Title: COL16A1 – Collagen type XVI alpha 1 chain in Bos taurus

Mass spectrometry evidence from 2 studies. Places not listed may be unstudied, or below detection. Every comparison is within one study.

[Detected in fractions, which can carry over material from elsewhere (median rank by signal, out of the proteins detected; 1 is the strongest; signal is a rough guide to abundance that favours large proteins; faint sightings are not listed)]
articular cartilage, culture medium: #44 of 470 (1 study)
ovarian cortex, decellularized extracellular matrix: #160 of 1900 (1 study)
ovarian medulla, decellularized extracellular matrix: #220 of 2200 (1 study)
endometrium, decellularized extracellular matrix: #270 of 1900 (1 study)
oviduct, decellularized extracellular matrix: #420 of 2500 (1 study)

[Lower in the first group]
TNFα/IL-6/sIL-6R cytokines vs untreated, in culture medium of knee articular cartilage explants from 1-2-week-old calves: 4.5x (n=3)
injury plus cytokines vs untreated, in culture medium of knee articular cartilage explants from 1-2-week-old calves: 2.3x (n=3)
dexamethasone vs untreated, in culture medium of knee articular cartilage explants from 1-2-week-old calves: 2.1x (n=3)
dexamethasone vs none, both after mechanical injury, in culture medium of knee articular cartilage explants from 1-2-week-old calves: 1.8x (n=3)